# chiro-Inositol

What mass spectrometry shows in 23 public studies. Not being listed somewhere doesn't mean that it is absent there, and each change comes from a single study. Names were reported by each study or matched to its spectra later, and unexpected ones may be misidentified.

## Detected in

• blood plasma (Homo sapiens) [4 studies]
• blood serum (Mus musculus) [3 studies]
• lung (Mus musculus) [2 studies]
• cecal contents (Mus musculus) [2 studies]
• right ventricle (Rattus norvegicus) [2 studies]
• edible part (Glycine max) [1 study]
• urine (Homo sapiens) [1 study]
• edible part (Lactuca sativa) [1 study]
• brain (Mus musculus) [1 study]
• hindbrain (Mus musculus) [1 study]
• cecal contents (Mus musculus with Clostridioides difficile) [1 study]
• blood (Mus musculus) [1 study]
• blood plasma (Mus musculus) [1 study]
• feces (Mus musculus) [1 study]
• cecum (Mus musculus with Escherichia coli) [1 study]
• cecum (Mus musculus) [1 study]
• colon mucosa (Mus musculus) [1 study]
• hippocampus (Rattus norvegicus) [1 study]
• blood plasma (Rattus norvegicus) [1 study]
• feces (microbial community with Homo sapiens) [1 study]

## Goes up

• saline placebo infusion 71 h vs before infusion, in blood plasma of healthy adults with overweight or obesity: 6.9-fold (n=10)
• 24 h after C. difficile challenge vs before challenge, in cecal content of cefoperazone-treated adult C57BL/6 mice: 1.8-fold (n=7)
• amoxicillin vs vehicle, in luminal contents of the cecum of C57BL/6 mice: 11-fold (n=6)
• amoxicillin vs vehicle, in luminal contents of the colon of C57BL/6 mice: 23-fold (n=5)

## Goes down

• ozone vs air exposure, both on normal drinking water, in serum of adult male C57BL/6J mice: 2-fold (n=8)
• restraint stress (collected 45 min later) vs naive, in caecal contents of adult male conventional C57BL/6J mice: 2.1-fold (n=7)
• amoxicillin vs vehicle, in luminal contents of the distal small intestine of C57BL/6 mice: 8.4-fold (n=6)
• week 4 vs week 1 after diagnosis, in stool of people with primary Clostridioides difficile infection: 8.7-fold (n=36)
• ozone (2 ppm, 3 h) vs room air in WT mice, in lungs of 10-week-old female WT C57BL/6J mice: 1.7-fold (n=8)